# LOC100806381 Serine protease EDA2 in Glycine max

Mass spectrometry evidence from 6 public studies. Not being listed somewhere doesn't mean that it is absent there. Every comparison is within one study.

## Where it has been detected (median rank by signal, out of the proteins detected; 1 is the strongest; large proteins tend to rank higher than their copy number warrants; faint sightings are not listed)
- alternative protein food | #760 of 4300 (1 study)
- root | #1100 of 5500 (1 study)
- miso (microbial community with Glycine max) | #580 of 1200 (1 study)
- tofu | #740 of 1300 (1 study)
- radicle | #1200 of 3100 (1 study)
- leaf | #1900 of 4500 (2 studies, 1000 to 2800)